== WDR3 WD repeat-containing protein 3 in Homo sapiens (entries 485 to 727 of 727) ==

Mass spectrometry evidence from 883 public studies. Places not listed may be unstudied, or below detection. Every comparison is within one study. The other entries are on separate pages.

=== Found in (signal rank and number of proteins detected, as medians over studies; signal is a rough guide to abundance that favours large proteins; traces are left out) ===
- peripheral blood mononuclear cells [no. 3400 of 5900 (3 studies, 1400 to 3700)]
- VL-17A cells [no. 3500 of 6100 (1 study)]
- tumor [no. 3500 of 6200 (1 study)]
- OPM-2 cells [no. 4100 of 8100 (1 study)]
- ovarian tumor [no. 3900 of 7300 (3 studies, 3000 to 4500)]
- jejunal enteroids [no. 3700 of 6700 (1 study)]
- colon mucosa [no. 3200 of 4900 (1 study)]
- bladder cancer cell lines [no. 3200 of 4900 (1 study)]
- cultured adipocytes [no. 3500 of 6000 (1 study)]
- pancreatic tumor [no. 4200 of 8200 (2 studies, 3400 to 4900)]
- skin [no. 3300 of 5000 (2 studies, 3000 to 3600)]
- bronchial epithelial cells [no. 3400 of 5500 (1 study)]
- aortic endothelial cells [no. 4400 of 8600 (1 study)]
- synovial membrane [no. 3900 of 7000 (1 study)]
- skin fibroblasts [no. 4100 of 7300 (2 studies, 1900 to 6200)]
- bronchial epithelial cells (Homo sapiens with Severe acute respiratory syndrome-related coronavirus) [no. 3500 of 5400 (1 study)]
- hESC-derived organoids [no. 4000 of 7200 (1 study)]
- hepatocytes [no. 3400 of 5200 (2 studies, 3300 to 3500)]
- bronchial epithelial cells (Homo sapiens with Severe acute respiratory syndrome coronavirus 2) [no. 3500 of 5400 (1 study)]
- EBC-1 cells [no. 4000 of 7100 (1 study)]
- iPSC-derived macrophages [no. 4700 of 9100 (1 study)]
- cardiac endothelial cells [no. 4500 of 8400 (1 study)]
- endothelial colony forming cells [no. 4500 of 8300 (1 study)]
- lung endothelial cells [no. 4600 of 8500 (1 study)]
- mammary xenograft tumor (Homo sapiens with Mus musculus) [no. 4500 of 8100 (1 study)]
- kidney endothelial cells [no. 4600 of 8500 (1 study)]
- cardiac organoids [no. 4100 of 6600 (1 study)]
- vertebra bone marrow [no. 3700 of 5400 (1 study)]
- transplanted colon organoids [no. 4100 of 6700 (1 study)]
- breast [no. 3900 of 5900 (1 study)]
- microglia [no. 4300 of 7200 (1 study)]
- A549-ACE2 cells (Homo sapiens with Severe acute respiratory syndrome-related coronavirus) [no. 3800 of 5700 (1 study)]
- liver endothelial cells [no. 4700 of 8400 (1 study)]
- kidney [no. 4200 of 6400 (1 study)]
- exocrine pancreas parenchyma [no. 4000 of 5900 (1 study)]
- exocrine pancreas [no. 4300 of 6700 (1 study)]
- telencephalic organoids [no. 4100 of 5900 (1 study)]
- cortical organoids [no. 4200 of 6100 (1 study)]
- blood outgrowth endothelial cells [no. 5100 of 8300 (1 study)]

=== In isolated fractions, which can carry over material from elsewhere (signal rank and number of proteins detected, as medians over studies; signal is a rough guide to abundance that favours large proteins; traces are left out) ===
- HEK293 cells, chromatin [no. 140 of 4500 (1 study)]
- RPE1 cells, chromatin [no. 150 of 4600 (1 study)]
- H1299 cells, nuclear inclusions [no. 180 of 3300 (1 study)]
- HCT116 cells, nucleus [no. 220 of 3100 (4 studies, 88 to 560)]
- fibroblasts, nucleus [no. 340 of 6600 (1 study)]
- fibroblasts, nucleus (Homo sapiens with Murine respirovirus) [no. 340 of 6600 (1 study)]
- HEK293 cells, Sarkosyl-soluble fraction [no. 310 of 3300 (1 study)]
- KBM-7 cells, chromatin [no. 310 of 3200 (1 study)]
- PC-3 cells, membranes [no. 450 of 4600 (1 study)]
- U2OS cells, chromatin [no. 400 of 3600 (2 studies, 210 to 600)]
- HEK293F cells, nucleus [no. 550 of 5100 (1 study)]
- Huh7 cells, nucleus [no. 520 of 4200 (1 study)]
- naive pluripotent stem cells, chromatin [no. 600 of 5600 (1 study)]
- U2OS cells, microtubule-enriched residue [no. 430 of 2800 (1 study)]
- PNT2 cells, membranes [no. 510 of 3000 (1 study)]
- SK-BR-3 cells, membranes [no. 540 of 2500 (1 study)]
- K562 cells, NP-40-soluble fraction [no. 820 of 5400 (1 study)]
- HEK293T cells, microsomes [no. 910 of 5600 (1 study)]
- foreskin fibroblasts, nucleus [no. 830 of 4500 (1 study)]
- HAP1 cells, nucleus [no. 680 of 2400 (1 study)]
- iPSC-derived cardiac fibroblast matrix, decellularized extracellular matrix [no. 1100 of 5700 (1 study)]
- U2OS cells, nucleus [no. 830 of 3100 (1 study)]
- SU-DHL-5 cells, chromatin [no. 920 of 3400 (1 study)]
- BEAS-2B cells, nucleus [no. 960 of 3600 (1 study)]
- HEK293 cells, nucleoplasm [no. 1000 of 3700 (2 studies, 920 to 1100)]
- MDA-MB-231 cells, nucleus [no. 1200 of 4600 (1 study)]
- IMR-90 cells, insoluble fraction [no. 1800 of 7300 (1 study)]

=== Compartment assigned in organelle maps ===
- nucleus [U2OS cells, NCI-H1568 cells, NCI-H1975 cells, NCI-H2009 cells, NCI-H727 cells, Flp-In 293 cells, SGBS adipocytes, iNeurons, HCT116 cells, CFBE41o- cells]
- nucleus, including nucleolus [HCC827 cells, MCF7 cells, NCI-H322 cells, U251 cells]

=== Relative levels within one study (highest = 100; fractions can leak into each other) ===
- HCC2157 cells 100, HCC1599 cells 65, MDA-MB-468 cells 57, MDA-MB-231 cells 56, down to HCC1937 cells 33
- HL-60 cells 100, ME-1 cells 77, SD-1 cells 74, KG-1 cells 68, down to MM1 cells 30
- A375 cells 100, G-361 cells 78, SK-MEL-3 cells 70, SH-4 cells 61, down to SK-MEL-1 cells 47
- KYSE-270 cells 100, SU.86.86 cells 83, COR-L24 cells 31, TT cells 29
- embryonic stem cells 100, 2102Ep cells 64, foreskin fibroblasts 27
- PNT2 cells membranes 100, SK-BR-3 cells membranes 85
- induced pluripotent stem cells 100, iPSC-derived endothelial cells 27, HUVEC 25
- HCT116 cells 100, HEK293T cells 73, U2OS cells 60, RPE1 cells 40
- HLF cells 100, HepG2 cells 96, PLC/PRF/5 cells 82, HLE cells 75, down to SNU-387 cells 32
- MIA PaCa-2 cells 100, AsPC-1 cells 68, HPAC cells 60, Panc 10.05 cells 54, down to PANC-1 cells 50
- HLF cells 100, HepG2 cells 97, PLC/PRF/5 cells 82, HLE cells 76, down to SNU-387 cells 32
- NIH:OVCAR-3 cells 100, ES-2 cells 81, A2780 cells 74, IGROV1 cells 65, down to KURAMOCHI cells 27
- fractions of neural stem cells: nucleus 100, cytosol 21, whole 19

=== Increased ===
- human 22Rv1 prostate cancer cells expressing CRISPRi | PTGES3 CRISPRi knockdown vs control sgRNA | 1.6-fold (n=3)
- primary B cells isolated from human peripheral blood and cultured | EBV infection (2 days) vs uninfected | 2-fold (n=3)
- primary B cells isolated from human peripheral blood and cultured | EBV infection (4 days) vs uninfected | 2.1-fold (n=3)
- primary B cells isolated from human peripheral blood and cultured | EBV infection (7 days) vs uninfected | 1.7-fold (n=3)
- primary B cells isolated from human peripheral blood and cultured | EBV infection (14 days) vs uninfected | 1.4-fold (n=3)
- primary B cells isolated from human peripheral blood and cultured | EBV infection (28 days) vs uninfected | 1.3-fold (n=3)
- primary chronic lymphocytic leukemia B cells from peripheral blood of patients, cultured ex vivo | 96 h after BCR stimulation vs before stimulation | 2-fold (n=6)
- colon tissue from colorectal cancer patients | colorectal cancer tumor vs adjacent normal tissue | 3.4-fold (n=45)
- laser-microdissected epithelial cells from human fallopian tube lesions and high-grade serous carcinoma | invasive carcinoma vs FOXJ1-negative epithelium | 2-fold (n=6)
- human HFF-1 foreskin fibroblasts | HCMV infection (72 h) vs mock, in wild-type cells | 1.8-fold (n=4)
- human induced pluripotent stem cells 201B7 vs human dermal fibroblasts HDF1388 in culture | iPSC 201B7 vs parental dermal fibroblasts | 3.7-fold (n=3)
- human K029A melanoma cells | chronic BRAF-inhibitor resistant vs parental, both DMSO-treated | 1.6-fold (n=3)
- human K562 chronic myeloid leukemia cells and their imatinib-resistant derivative ImR | imatinib-resistant ImR vs parental K562, both drug-free | 1.3-fold (n=4)
- immortalized human KM155C25 skeletal muscle satellite cells | differentiation day 3 (72 h) vs proliferating myoblasts (day -1) | 1.3-fold (n=3)
- immortalized human KM155C25 skeletal muscle satellite cells | differentiation day 4 (96 h) vs proliferating myoblasts (day -1) | 1.3-fold (n=3)
- liver tissue from patients with hepatocellular carcinoma | hepatocellular carcinoma tumor vs adjacent non-tumor tissue | 1.9-fold (n=124)
- lung tissue of non-small cell lung cancer patients | lung tumor vs normal tumor-adjacent tissue | 1.6-fold (n=25)
- human PANC-1 pancreatic cancer cells | PRLX-93936 (500 nM, 10 h) vs DMSO | 1.7-fold (n=3)
- human induced pluripotent stem cell-derived retinal pigment epithelium monolayers | 12 h after enzymatic dissociation vs undissociated monolayer | 1.4-fold (n=3)
- human induced pluripotent stem cell-derived retinal pigment epithelium monolayers | 48 h after enzymatic dissociation vs undissociated monolayer | 1.5-fold (n=3)
- in vitro differentiated human SGBS adipocytes | rosiglitazone vs DMSO (4 days) | 1.5-fold (n=4)
- in vitro differentiated human SGBS adipocytes | rosiglitazone vs DMSO (8 days) | 1.8-fold (n=3)
- in vitro differentiated human SGBS adipocytes | 10 µM TBBPS vs DMSO (8 days) | 1.5-fold (n=4)
- in vitro differentiated human SGBS adipocytes | 10 µM TCBPS vs DMSO (8 days) | 1.6-fold (n=4)
- post-mortem middle temporal lobe grey matter from human donors | early-onset Alzheimer's disease vs age-matched cognitively unimpaired younger controls | 1.6-fold (n=11)
- chromatin fraction of human U2OS cells | H2O2 (60 min) vs untreated | 1.5-fold (n=4)
- culture supernatant of human U937 cells | TNF plus Smac mimetic plus IDN-6556 (7 h) vs untreated | quantified only in necroptosis 7h (n=4)
- human UM-Chor1 chordoma cells expressing Cas9 | TBXT-inhibiting DARPin D4 vs control DARPin E3_5, both with non-targeting sgRNA | 1.8-fold (n=3)
- human WaGa Merkel cell carcinoma cells | TA shRNA knockdown vs wild type (10 days) | 1.7-fold (n=3)

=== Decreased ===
- human 22Rv1 prostate cancer cells vs human RWPE-1 benign prostate epithelial cells | 22Rv1 prostate cancer cells vs benign RWPE-1 cells, both in MEM | 1.8-fold (n=3)
- human ASC/TERT1 adipose-derived mesenchymal stem cells carrying an empty vector | osteogenic induction for 14 days vs growth medium (day 0), mock control cells | 1.7-fold (n=3)
- human ASC/TERT1 adipose-derived mesenchymal stem cells carrying a control shRNA vector | osteogenic induction for 14 days vs growth medium (day 0), control shRNA cells | 1.6-fold (n=3)
- chromatin fraction of human BLaER1 cells | 24 h after induction vs uninduced, both DMSO vehicle | 3-fold (n=3)
- brain organoids derived from human induced pluripotent stem cells | prototypic OROV BeAn infection vs mock | 2.2-fold (n=3)
- brain organoids derived from human induced pluripotent stem cells | novel reassortant OROV infection vs mock | 2.1-fold (n=3)
- engineered cardiac microtissues from human embryonic stem cell-derived cardiomyocytes and fibroblasts | hESC-macrophage engraftment vs no macrophages, day 3 | 1.6-fold (n=7)
- human cerebral organoids derived from stem cells | day 25 vs day 0 of differentiation | 1.6-fold (n=4)
- human cerebral organoids derived from stem cells | day 43 vs day 0 of differentiation | 2-fold (n=4)
- human cerebral organoids derived from stem cells | day 70 vs day 0 of differentiation | 2.6-fold (n=4)
- human cerebral organoids derived from stem cells | day 120 vs day 0 of differentiation | 2.5-fold (n=4)
- 10-week cortical organoids differentiated from human induced pluripotent stem cells vs human induced pluripotent stem cells (UCLiOO017-A-1 line) | cortical organoids (IDMA medium) vs undifferentiated iPSCs | 6.2-fold (n=3)
- 10-week cortical organoids differentiated from human induced pluripotent stem cells vs human induced pluripotent stem cells (UCLiOO017-A-1 line) | cortical organoids (BrainPhys medium) vs undifferentiated iPSCs | 7.6-fold (n=3)
- human neural stem cells differentiated in culture for 14 days vs human neural stem cells in culture | 14 days of differentiation (PBS) vs undifferentiated | 1.6-fold (n=3)
- human neocortex-derived neuroepithelial stem cell cultures | 120 days of differentiation vs undifferentiated stem cells | 2-fold (n=2)
- embryoid bodies differentiated from human hi12 iPSCs vs human hi12 induced pluripotent stem cells | embryoid bodies vs iPSCs | 1.3-fold (n=3)
- human HCC827 lung adenocarcinoma cells | gefitinib-resistant HCC827/GR vs parental HCC827 | 1.6-fold (n=3)
- human HCT116 colorectal cancer cells | CSC-enriched spheroids in serum-free 3D culture vs adherent parental cells in serum-containing medium | 2.4-fold (n=3)
- human HEK293T cells | chronic heat stress 39 °C for 4 days vs 37 °C, Hsp90α knockout | 2.1-fold (n=3)
- human HEK293T cells | chronic heat stress 39 °C for 4 days vs 37 °C, Hsp90β knockout | 1.8-fold (n=3)
- human HL-60 clone 15 cells | sodium butyrate (0.5 mM, 5 days) vs undifferentiated | 1.6-fold (n=4)
- human HL-60 clone 15 cells | sodium butyrate plus IL-5 (5 days) vs undifferentiated | 1.6-fold (n=4)
- human HT-1080 fibrosarcoma cells | miR-940 overexpression vs control pre-miR transfection | 1.6-fold (n=4)
- human Huh7.5 hepatoma cells transduced with lentivirus | dengue virus 2 infection vs mock, in empty-vector control cells | 2.9-fold (n=5)
- human imBMEP-A immortalized bone marrow erythroid progenitor cells | day 7 vs day 0 of differentiation | 14-fold (n=8)
- proliferative early-passage human IMR90 lung fibroblasts | DMAG-17 (3 days) vs untreated | 1.9-fold (n=3)
- induced hepatocytes differentiated from human iPSCs in culture vs human induced pluripotent stem cells | induced hepatocytes vs iPSCs, both control | 2.4-fold (n=5)
- human hiPSC-derived Ngn2-induced neurons vs human hiPSCs | Ngn2-induced neurons (18 days) vs hiPSCs | 3.4-fold (n=2)
- H9 human embryonic stem cells differentiating into induced neurons by NGN2 induction | day 1 vs day 0 of neuronal differentiation | 1.5-fold (n=2)
- H9 human embryonic stem cells differentiating into induced neurons by NGN2 induction | day 2 vs day 0 of neuronal differentiation | 1.7-fold (n=2)
- H9 human embryonic stem cells differentiating into induced neurons by NGN2 induction | day 4 vs day 0 of neuronal differentiation | 1.8-fold (n=2)
- H9 human embryonic stem cells differentiating into induced neurons by NGN2 induction | day 6 vs day 0 of neuronal differentiation | 2.1-fold (n=2); this study has 3 more such comparisons
- human iPSC-derived NGN2-induced glial-free excitatory neurons (igNeurons) differentiated from iPSCs | 9 days of differentiation vs undifferentiated iPSCs | 3.9-fold (n=3)
- human iPSC-derived NGN2-induced glial-free excitatory neurons (igNeurons) differentiated from iPSCs | day 15 vs day 9 of differentiation | 1.8-fold (n=3)
- human iPSC-derived cells carrying doxycycline-inducible NGN2, cultured feeder-free | day 7 of neuronal induction vs undifferentiated iPSCs | 2.4-fold (n=3)
- human iPSC-derived cells carrying doxycycline-inducible NGN2, cultured feeder-free | day 14 of neuronal induction vs undifferentiated iPSCs | 2.4-fold (n=3)
- human iPSC-derived cardiomyocytes | day 60 vs day 5 of maturation, wild type | 1.6-fold (n=3)
- human iPSC-derived endothelial cells vs human induced pluripotent stem cells | iPSC-derived endothelial cells (day 21) vs undifferentiated iPSCs | 3.3-fold (n=3)
- human induced pluripotent stem cells differentiated into keratinocytes in culture | day 17 of differentiation vs day 0 | 3-fold (n=5)
- human KOLF2.1J iPSCs differentiated into neurons in culture | day 7 of neuronal differentiation vs undifferentiated iPSCs | 2.6-fold (n=5)
- human KOLF2.1J iPSCs differentiated into neurons in culture | day 10 of neuronal differentiation vs undifferentiated iPSCs | 4.8-fold (n=5)
- human KOLF2.1J iPSCs differentiated into neurons in culture | day 14 of neuronal differentiation vs undifferentiated iPSCs | 6.6-fold (n=5)
- human KOLF2.1J iPSCs differentiated into neurons in culture | day 21 of neuronal differentiation vs undifferentiated iPSCs | 5.3-fold (n=5)
- human NGN3-inducible iPSC-derived neurons (NGN3m line) differentiated in culture | day 3 vs day 0 of doxycycline-induced NGN3 differentiation | 1.5-fold (n=3)
- human Ff-I01 iPSCs differentiated into hepatocyte-like cells in 2D culture | day 13 of differentiation vs day 0 iPSCs | 1.4-fold (n=3)
- human Ff-I01 iPSCs differentiated into hepatocyte-like cells in 2D culture | day 17 of differentiation vs day 0 iPSCs | 2-fold (n=2)
- human Ff-I01 iPSCs differentiated into hepatocyte-like cells in 2D culture | day 21 of differentiation vs day 0 iPSCs | 2.4-fold (n=3)
- human jejunal enteroids derived from adult stem cells | apical-out suspension culture vs Matrigel culture, both in differentiation medium for 6 days | 3.9-fold (n=4)
- human K562 cells with SNORD98 gene inactivated | PMA vs untreated, in SNORD98-inactivated cells | 1.5-fold (n=4)
- human LNCaP cells grown in charcoal-stripped serum medium | 10 nM R1881 vs ethanol vehicle | 1.8-fold (n=3)
- human LUHMES cells differentiated towards neurons in culture | day 15 of differentiation vs day 0, wild type | 3.4-fold (n=3)
- human MCF10A cells | TGF-β1 (10 days) vs untreated | 1.5-fold (n=2)
- human MDA-MB-231 breast cancer cells | palbociclib (7 days) vs DMSO, in serum-containing medium | 2.5-fold (n=2)
- human MDA-MB-231 breast cancer cells | palbociclib (7 days) vs DMSO, serum-free medium for the last 24 h | 2-fold (n=3)
- human MO3.13 oligodendroglial cell line | PMA (96 h) vs untreated | 1.7-fold (n=3)
- human MO3.13 oligodendroglial cell line | PMA vs untreated | 1.5-fold (n=3)
- primary human myotubes differentiated in culture from skeletal muscle myoblasts in serum-free medium | IGF1 supplementation vs none, day 8 of differentiation | 1.6-fold (n=4)
- 3D neural stem cell spheroids derived from human SBAD2 iPSCs by neural induction vs human SBAD2 induced pluripotent stem cells | day 21 neural stem cells vs day 0 iPSCs | quantified only in hiPSC D0 (n=5)
- human PaTu-8902 pancreatic cancer cells | 5 uM brequinar (7 days) vs DMSO | 1.9-fold (n=3)
- human ReNcell neural stem cells differentiated into neurons | day 3 vs day 0 of neuronal induction, 2D culture | 2-fold (n=2)
- human ReNcell neural stem cells differentiated into neurons | day 8 vs day 0 of neuronal induction, 2D culture | 2.4-fold (n=2)
- human ReNcell neural stem cells differentiated into neurons | day 18 vs day 0 of neuronal induction, 2D culture | 2.2-fold (n=2)
- human ReNcell neural stem cells differentiated into neurons | day 3 vs day 0 of neuronal induction, 3D culture | 1.6-fold (n=2)
- human RPE1 cells arrested in G1 with palbociclib | palbociclib 6 days vs 2 days | 1.5-fold (n=3)
- human RPE1 cells arrested in G1 with palbociclib | palbociclib alone (enlarged) vs palbociclib plus Torin1 for 6 days | 1.4-fold (n=3)
- DNA-cross-linked proteins purified (PxP) from human RPE1 cells | 6 h recovery vs no recovery after 1.75 mM formaldehyde, wild type | 3.7-fold (n=3)
- DNA-cross-linked proteins purified (PxP) from human RPE1 cells | 6 h recovery vs no recovery after 1.75 mM formaldehyde, CSB knockout | 3.4-fold (n=3)
- human SH-SY5Y neuroblastoma cells | retinoic acid (7 days) vs vehicle | 1.6-fold (n=3)
- human SH-SY5Y neuroblastoma cells | differentiated vs undifferentiated, wild type | 2-fold (n=3)
- human SKOV3-IP1 ovarian cancer cells | 500 nM decitabine vs untreated | 2.3-fold (n=3)
- human SUM159 breast cancer cells | MZ1-resistant vs parental | 2-fold (n=4)
- tissue-engineered human veins | reconditioning with whole blood vs decellularized | 1.4-fold (n=15)
- human WI-38 fibroblast cells | aging vs control | 2-fold

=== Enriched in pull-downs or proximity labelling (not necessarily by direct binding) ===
- GFP pull-downs from chromatin-enriched fractions of human cells | GFP-ELOF1 pull-down vs GFP alone, after UV | quantified only in ELOF1 UV (n=4)
- GFP pull-downs from chromatin-enriched fractions of human cells | mutant GFP-ELOF1 pull-down vs GFP alone, after UV | quantified only in ELOF1 mutant UV (n=4)
- engineered vascular tissues (fibrin-based 3D hydrogels) from primary human aortic smooth muscle cells, deglycosylated | guanidine-extracted ECM-enriched fraction vs tissue lysis buffer soluble fraction | 5.3-fold (n=7)
- tagged-bait pull-downs from human Flp-In T-REx 293 cells | ADAR1 p110 wild-type bait vs GFP control bait, no interferon | quantified only in p110 WT untreated (n=3)
- tagged-bait pull-downs from human Flp-In T-REx 293 cells | ADAR1 p150 wild-type bait vs GFP control bait, no interferon | quantified only in p150 WT untreated (n=2)
- tagged-bait pull-downs from human Flp-In T-REx 293 cells | ADAR1 p110 wild-type bait vs GFP control bait, interferon treated | quantified only in p110 WT IFN (n=3)
- tagged-bait pull-downs from human Flp-In T-REx 293 cells | ADAR1 p150 wild-type bait vs GFP control bait, interferon treated | quantified only in p150 WT IFN (n=3)
- anti-HA pull-downs from formaldehyde-crosslinked human HAP1 cells | SRBD1-HA pull-down vs parental cells without HA tag | 3.1-fold (n=4)
- anti-IGF2BP3 or control IgG immunoprecipitates from human HCT116 cells | anti-IGF2BP3 pull-down with RNase wash vs control IgG, DMSO vehicle | 27-fold (n=3)
- anti-GFP pull-downs from human HCT116 cells | UTP4-GFP pull-down vs control | 9.4-fold (n=3)
- anti-GFP pull-downs from human HCT116 cells | RPS3A-GFP pull-down vs untagged control | 3.5-fold (n=3)
- GFP-trap pull-downs from human HCT116 cells | GTPBP4-GFP pull-down vs untagged control | 2.5-fold (n=3)
- streptavidin pull-downs from human HCT116 cells | RPN11-biotin pull-down vs untagged wild-type control, not crosslinked | quantified only in RPN11 bait (n=2)
- StrepTactin pull-downs from human HEK293 Flp-In T-REx cells | G73,74A FUBI-eS30-StHA pull-down vs HASt-GFP pull-down | quantified only in G73,74A mutant (n=3)
- streptavidin pull-downs of biotinylated proteins from human HEK293 Flp-In T-REx cells expressing Myc-UltraID constructs | full-length RNPS1-UltraID vs NLS-UltraID control | 3.5-fold (n=4)
- streptavidin pull-downs from human HEK293 cells | EHMT2-BirA*Flag pull-down vs BirA*Flag alone | 4.2-fold (n=3)
- pull-downs with recombinant K57A-Rlig1 from lysates of human HEK293 Rlig1-knockout cells vs pull-downs with beads alone from lysates of human HEK293 Rlig1-knockout cells | K57A-Rlig1 pull-down vs bead control, unstressed cells | 3.9-fold (n=3)
- anti-Flag pull-downs from human HEK293 cells stably expressing Flag vector or Flag-GNL3 | Flag-GNL3 pull-down vs Flag vector control pull-down | quantified only in Flag-GNL3 (n=3)
- anti-GFP co-IPs from human HEK293T cells expressing eGFP-tagged proteins | wild-type eGFP-FUS co-IP vs FLAG-eGFP control co-IP | quantified only in WT FUS (n=3)
- anti-GFP co-IPs from human HEK293T cells expressing eGFP-tagged proteins | P525L eGFP-FUS co-IP vs FLAG-eGFP control co-IP | quantified only in P525L FUS (n=3)
- anti-FLAG pull-downs from human HEK293T cells | 3xFLAG-RRP1B pull-down vs empty FLAG vector, with non-targeting siRNA | quantified only in RRP1B siCTRL (n=3)
- anti-FLAG pull-downs from human HEK293T cells | wild-type 3xFLAG-RPAP3 pull-down vs empty FLAG vector | quantified only in RPAP3 WT (n=3)
- anti-GFP chromatin pull-downs from human HEK293T cells with doxycycline-induced GFP-tagged protein | ZBTB11-GFP pull-down vs GFP alone | quantified only in ZBTB11-GFP (n=2)
- anti-GFP chromatin pull-downs from human HEK293T cells with doxycycline-induced GFP-tagged protein | ZBTB7A-GFP pull-down vs GFP alone | quantified only in ZBTB7A-GFP (n=2)
- anti-FLAG pull-downs from human HEK293T cells transfected with N-terminal Strep-Flag-tagged constructs | CEP70 CC1-2 fragment pull-down vs RAF1 control pull-down | 16-fold (n=6)
- anti-FLAG pull-downs from human HEK293T cells | FLAG-SpCas9 wild type pull-down vs FLAG empty vector | 3-fold (n=3)
- anti-GFP pull-downs from human HEK293T cells transfected with GFP constructs | BBS6-GFP pull-down vs GFP alone | 5.3-fold (n=4)
- RNA-binding protein pull-downs from human Jurkat T cells co-incubated with EVs from RBE cells | EV RNA-tagged pull-down vs control, 3 h co-incubation | 3.3-fold (n=3)
- anti-GFP pull-downs from human K562 cells | GFP-USP7 pull-down vs GFP alone | 6.9-fold (n=3)
- human Group 3 medulloblastoma cells | NDP52 IP vs control IP, both irradiated | 2.4-fold (n=3)
- BioID proximity-labelled proteins from human T-REx HEK293 cells | NS5 BioID vs negative control | 3.9-fold (n=4)

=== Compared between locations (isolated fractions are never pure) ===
- Homo sapiens | blood outgrowth endothelial cells vs umbilical vein endothelial cells, both untreated | 2-fold lower (n=3)
- Homo sapiens CD4+ T cells | nucleus vs cytosol, resting cells | 6.2-fold higher (n=3)
- cortical brain tissue of healthy adult humans | isolated cerebral vessels vs bulk cortical tissue | 2.2-fold higher (n=4)
- Homo sapiens cultured cells | nucleus vs cytoplasm in mock-infected cells | 230-fold higher (n=4)
- Homo sapiens | embryonic stem cells vs foreskin fibroblasts | 3.6-fold higher (n=3)
- laser-microdissected epithelial cells from human fallopian tube lesions and high-grade serous carcinoma | FOXJ1-positive vs FOXJ1-negative epithelium | 2-fold lower (n=25)
- Homo sapiens | fibroblasts vs embryonic stem cells | 1.7-fold lower (n=3)
- Homo sapiens | fibroblasts vs iPSCs | 1.5-fold lower (n=3)
- Homo sapiens | foreskin fibroblasts vs HS980 embryonic stem cells | 1.4-fold lower (n=3)
- Homo sapiens | HCT116 vs HCT15 cells, both with BSA vehicle | 2-fold higher (n=6)
- Homo sapiens HEK293F cells | nuclear fraction vs cytoplasmic fraction | 9.3-fold higher (n=4)
- Homo sapiens | HepG2 cells vs PH5CH hepatocytes | 1.9-fold higher (n=3)
- Homo sapiens | HUVECs vs iPSCs | 3.3-fold lower (n=3)
- extracellular vesicles from conditioned medium of human Jurkat cells | 30,000 g pellet vs 10,000 g pellet | 2.1-fold lower (n=3)
- extracellular vesicles from conditioned medium of human Jurkat cells | 100,000 g pellet vs 10,000 g pellet | 1.8-fold lower (n=3)
- Homo sapiens | KURAMOCHI vs OVSAHO cells | 2.1-fold lower (n=6)
- Homo sapiens | KURAMOCHI vs NIHOVCAR3 cells | 3.6-fold lower (n=6)
- sorted cells of the IDH1-mutant astrocytoma-derived line LGG275 after growth factor withdrawal | CD44-negative GLAST-negative oligodendrocyte-like cells vs CD44-positive GLAST-positive astrocyte-like cells | 1.7-fold higher (n=3)
- Homo sapiens | liver sinusoidal endothelial cells vs hepatocytes | 5.4-fold higher (n=3)
- human neural stem cells | nucleus vs whole cell input | 5.3-fold higher (n=4)
- human neural stem cells | nucleus vs cytosol | 4.8-fold higher (n=4)
- Homo sapiens | RKO cells vs iPSCs | 1.4-fold higher (n=3)

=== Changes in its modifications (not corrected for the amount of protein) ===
- K330 acetylation (Q9UNX4): human HAP1 cells | HDAC3 knockout with catalytically inactive HDAC3 vs wild type | 1.5-fold higher (n=3)
- K518 acetylation (Q9UNX4): human JJN3 multiple myeloma cells | KANSL2 knockout vs wild type | 2-fold lower (n=4)
- K536 acetylation (Q9UNX4): human HAP1 cells | HDAC3 knockout with catalytically inactive HDAC3 vs wild type | 1.8-fold higher (n=3)
- S241 phosphorylation (Q9UNX4): human RPE-1 retinal pigment epithelial cells | DYRK1A(WT)-SFB overexpression vs parental | 1.7-fold higher (n=4)
- S241 phosphorylation (Q9UNX4): human RPE-1 retinal pigment epithelial cells | kinase-dead DYRK1A(K188R)-SFB vs wild-type DYRK1A-SFB overexpression | 1.7-fold lower (n=4)
- S241 phosphorylation (Q9UNX4): human SW837 colorectal cancer cells | MRTX1257 (72 h) vs DMSO | 1.5-fold lower (n=4)
- S923 phosphorylation (Q9UNX4): human PANC-1 pancreatic carcinoma cells | vvDD-IL2 vaccinia virus infection vs mock | 1.5-fold lower (n=4)